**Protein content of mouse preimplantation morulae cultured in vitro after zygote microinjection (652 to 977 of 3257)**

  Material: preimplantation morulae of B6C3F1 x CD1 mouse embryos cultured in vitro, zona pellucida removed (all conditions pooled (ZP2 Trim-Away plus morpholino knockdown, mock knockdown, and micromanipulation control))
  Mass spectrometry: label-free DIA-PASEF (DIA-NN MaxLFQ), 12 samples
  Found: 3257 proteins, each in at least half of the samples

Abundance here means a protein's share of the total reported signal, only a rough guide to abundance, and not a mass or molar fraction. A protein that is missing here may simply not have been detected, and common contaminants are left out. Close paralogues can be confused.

652. Phgdh | 0.023%
653. Znrd2 | 0.023%
654. Hnrnpc | 0.023%
655. Hdac1 | 0.023%
656. Ppih | 0.023%
657. Hspa1b/Hspa1a | 0.023%
658. Gng12 | 0.023%
659. Slc25a4 | 0.023%
660. Pin1rt1 | 0.023%
661. Cdc42 | 0.023%
662. Snrpd3 | 0.023%, seen in 11 of 12
663. Atp5f1c | 0.023%
664. Naa50 | 0.023%
665. Actl6a | 0.023%
666. Arpp19 | 0.023%
667. Psmc1 | 0.023%
668. Snx1 | 0.022%
669. Rragc | 0.022%
670. Cpa4 | 0.022%
671. Snrpc | 0.022%
672. Fam234a | 0.022%
673. Pycr3 | 0.022%
674. Pdia4 | 0.022%
675. Hnrnpm | 0.022%
676. Pcbd1 | 0.022%
677. Capza2 | 0.022%
678. Tk2 | 0.022%, seen in 11 of 12
679. Tm9sf2 | 0.022%
680. Alad | 0.022%
681. Lsm4 | 0.022%
682. Ssbp1 | 0.022%
683. Pdzk1 | 0.022%
684. Lcmt1 | 0.022%
685. Eif4b | 0.022%
686. Zmpste24 | 0.022%
687. Acot8 | 0.022%
688. Pafah1b3 | 0.022%
689. Arhgap1 | 0.022%
690. Cct3 | 0.022%
691. Txndc17 | 0.022%
692. Mrpl12 | 0.021%
693. Tmed7 | 0.021%
694. Rmdn1 | 0.021%
695. Czib | 0.021%
696. Hmgb3 | 0.021%
697. Eci1 | 0.021%
698. Tcea1 | 0.021%
699. Atad1 | 0.021%
700. Hpdl | 0.021%
701. Ist1 | 0.021%
702. Pdp2 | 0.021%
703. Rps16 | 0.021%
704. Zp1 | 0.021%
705. Cct6a | 0.021%
706. Hadhb | 0.021%
707. Psmb7 | 0.021%
708. Apex1 | 0.021%
709. Lmnb1 | 0.021%
710. Ddi2 | 0.021%
711. Ppp5c | 0.021%
712. Ptges3 | 0.021%
713. Ester hydrolase C11orf54 homolog (Q91V76) | 0.021%
714. Etfdh | 0.021%
715. Khdc1a/Khdc1c | 0.021%
716. Slc25a5 | 0.021%
717. Nlrp4a | 0.021%
718. Acadl | 0.021%
719. Nudt4 | 0.021%
720. Snu13 | 0.021%
721. Wtap | 0.021%
722. Sf3b3 | 0.021%
723. Ski | 0.021%
724. Txnl4a | 0.021%
725. Clns1a | 0.021%
726. Pld3 | 0.021%
727. Fh | 0.021%
728. Wdr82 | 0.021%
729. Eif3m | 0.021%
730. Acbd3 | 0.02%
731. Capzb | 0.02%
732. Ddx39a | 0.02%
733. Timm13 | 0.02%
734. Pfdn5 | 0.02%
735. Lsm8 | 0.02%
736. Vps35 | 0.02%
737. Qars1 | 0.02%
738. Sms | 0.02%
739. Ndufs8 | 0.02%
740. Slc35a4 | 0.02%
741. Micu2 | 0.02%
742. Csrp1 | 0.02%
743. Trir | 0.02%
744. Wars1 | 0.02%
745. Rpl23 | 0.02%
746. Eif2s3x | 0.02%
747. Crym | 0.02%
748. Arg1 | 0.02%
749. Lsm6 | 0.02%
750. Ssr1 | 0.02%
751. Cct4 | 0.02%
752. Bcat1 | 0.02%
753. Glul | 0.02%
754. Nans | 0.02%
755. Tmsb15b1 | 0.02%
756. Grpel1 | 0.02%
757. Atp6v1f | 0.02%
758. Trim43a | 0.02%
759. Uba6 | 0.02%
760. Pitrm1 | 0.02%
761. Pabpc4 | 0.019%
762. Hmgb2 | 0.019%, seen in 10 of 12
763. Ostf1 | 0.019%
764. Dync1h1 | 0.019%
765. Znf207 | 0.019%
766. Cand1 | 0.019%
767. Trmt112 | 0.019%
768. Ppp1ca | 0.019%
769. Rps8 | 0.019%
770. Ptgr1 | 0.019%
771. Gpd2 | 0.019%
772. Ddx39b | 0.019%
773. Grb2 | 0.019%
774. Iah1 | 0.019%
775. Swi5 | 0.019%, seen in 11 of 12
776. Rpa3 | 0.019%
777. Atp1a1 | 0.019%
778. P4ha1 | 0.019%
779. Sec13 | 0.019%
780. Tpp2 | 0.019%
781. Ano10 | 0.019%, seen in 10 of 12
782. Ndufa13 | 0.019%
783. Dhfr | 0.019%
784. Ppid | 0.019%
785. Polr1c | 0.019%
786. Mad2l1 | 0.019%
787. Ppp2r1a | 0.019%
788. Psma2 | 0.019%
789. Txndc5 | 0.019%
790. Psmd8 | 0.019%
791. Rcc2 | 0.019%
792. Api5 | 0.019%
793. Ttc1 | 0.019%
794. Dctn2 | 0.019%
795. Parl | 0.019%
796. Prpf19 | 0.018%
797. Rpl31 | 0.018%
798. Gstt2 | 0.018%
799. Nono | 0.018%
800. Coro1c | 0.018%
801. Uqcrfs1 | 0.018%
802. Rida | 0.018%
803. Gmps | 0.018%
804. Fis1 | 0.018%
805. Glod4 | 0.018%
806. Bsg | 0.018%
807. Clic4 | 0.018%
808. Arpc1b | 0.018%
809. Glo1 | 0.018%
810. Mob4 | 0.018%
811. Hikeshi | 0.018%
812. Bola2 | 0.018%
813. H1-4 | 0.018%
814. Ppp2r2a | 0.018%
815. Cdk1 | 0.018%
816. Abcb6 | 0.018%, seen in 9 of 12
817. Psmd6 | 0.018%
818. Opa1 | 0.018%
819. Dctpp1 | 0.018%
820. Sar1a | 0.018%
821. Vma22 | 0.018%
822. Adrm1 | 0.018%
823. Aco2 | 0.018%
824. Cnn3 | 0.018%
825. Phb2 | 0.018%
826. Psmd12 | 0.018%
827. Timm10 | 0.018%
828. Atg5 | 0.017%
829. Eif3h | 0.017%
830. Prps1l1 | 0.017%
831. Ttll12 | 0.017%
832. Atp5f1e | 0.017%
833. Cacybp | 0.017%
834. Nup85 | 0.017%
835. Uqcc1 | 0.017%
836. Tagln2 | 0.017%
837. Glud1 | 0.017%
838. U2af2 | 0.017%
839. Chp1 | 0.017%
840. Folr1 | 0.017%, seen in 11 of 12
841. Rpap3 | 0.017%
842. Arl8b | 0.017%
843. Cyb5a | 0.017%
844. Pdhx | 0.017%
845. Psmc5 | 0.017%
846. Gys1 | 0.017%
847. Psmd2 | 0.017%
848. Vat1 | 0.017%
849. Ndufa8 | 0.017%
850. Romo1 | 0.017%, seen in 8 of 12
851. Aip | 0.017%
852. Rab4a | 0.017%
853. Lhpp | 0.017%
854. Arl3 | 0.017%
855. Erp29 | 0.017%
856. Lmna | 0.017%
857. Hal | 0.017%
858. Cyth2 | 0.017%
859. Lamp2 | 0.017%
860. Psmc4 | 0.017%
861. Cbr1 | 0.017%
862. Oosp1 | 0.017%
863. Tpr | 0.017%
864. Sf3b4 | 0.017%
865. Ptpn11 | 0.017%
866. Prpf40a | 0.017%
867. Ociad1 | 0.017%
868. Lrrc47 | 0.017%
869. Ndufb5 | 0.017%
870. Ogt | 0.017%
871. Gnb1 | 0.017%
872. Snrpg | 0.016%
873. Psmd5 | 0.016%
874. Psmb5 | 0.016%
875. Ndufs1 | 0.016%
876. Me1 | 0.016%
877. Fbp2 | 0.016%
878. Ppm1g | 0.016%
879. Vps29 | 0.016%
880. Myl1 | 0.016%, seen in 9 of 12
881. Stmn1 | 0.016%
882. Gnas | 0.016%
883. Srsf9 | 0.016%
884. Cttn | 0.016%
885. Puf60 | 0.016%
886. Arpc3 | 0.016%
887. Arpc4 | 0.016%
888. Ptpn2 | 0.016%
889. Ndufa2 | 0.016%
890. Vac14 | 0.016%
891. Esd | 0.016%
892. Gdi1 | 0.016%
893. Csde1 | 0.016%
894. Hspbap1 | 0.016%, seen in 11 of 12
895. Eif2ak4 | 0.016%, seen in 11 of 12
896. Ddx4 | 0.016%, seen in 11 of 12
897. Mapk1 | 0.016%
898. Trim43b | 0.016%
899. Ndufv2 | 0.016%
900. Ssu72 | 0.016%
901. Zpr1 | 0.016%
902. Enoph1 | 0.016%
903. Rap1b | 0.016%
904. Rps13 | 0.016%
905. Gnpnat1 | 0.016%
906. Bub1b | 0.015%
907. Uap1 | 0.015%
908. Gmfb | 0.015%
909. Rps6 | 0.015%
910. Ctps1 | 0.015%
911. Cpne3 | 0.015%
912. Arpc2 | 0.015%
913. Etf1 | 0.015%
914. Clpp | 0.015%
915. Fbxw15 | 0.015%
916. Eprs1 | 0.015%
917. Pgrmc1 | 0.015%
918. Slc30a3 | 0.015%
919. Eif3l | 0.015%
920. Timm9 | 0.015%
921. Ddost | 0.015%
922. Fbxo15 | 0.015%
923. Dlgap4 | 0.015%
924. Manf | 0.015%
925. Gspt1 | 0.015%
926. Acyp1 | 0.015%
927. Actr1a | 0.015%
928. Eif3b | 0.015%
929. Tcerg1 | 0.015%
930. Cbx3 | 0.015%
931. Rpl9 | 0.015%
932. Usp15 | 0.015%
933. Wdr77 | 0.015%
934. Rps11 | 0.015%
935. Hnrnpl | 0.015%
936. Akap12 | 0.015%
937. Tra2a | 0.015%
938. Mcm6 | 0.015%
939. Csnk2a2 | 0.015%
940. Cct7 | 0.015%
941. Rpl6 | 0.015%, seen in 11 of 12
942. Hmgcs1 | 0.015%
943. Pex14 | 0.015%
944. Ifit1bl2 | 0.015%
945. Cfdp1 | 0.015%
946. Actn1 | 0.015%
947. Mkrn1 | 0.015%
948. Atp5mg | 0.015%
949. Snrpf | 0.015%
950. Otud6b | 0.015%
951. Tmed5 | 0.015%
952. Uso1 | 0.015%
953. Rpn1 | 0.015%
954. Npl | 0.015%
955. Tmem41b | 0.015%, seen in 10 of 12
956. Snrpe | 0.014%, seen in 11 of 12
957. Wdr12 | 0.014%
958. Hdac6 | 0.014%
959. Pex19 | 0.014%
960. Pfkl | 0.014%
961. Rbpms | 0.014%
962. Mcm3 | 0.014%
963. Nit2 | 0.014%
964. Gsto1 | 0.014%
965. Slc25a15 | 0.014%
966. Fam162a | 0.014%
967. Gnai2 | 0.014%
968. Nhp2 | 0.014%
969. Atg3 | 0.014%
970. Sars1 | 0.014%
971. Rpl17 | 0.014%
972. Hspb1 | 0.014%
973. Fxn | 0.014%, seen in 10 of 12
974. S100a11 | 0.014%
975. Ube2c | 0.014%
976. Slc3a2 | 0.014%
977. Rps15a | 0.014%, seen in 11 of 12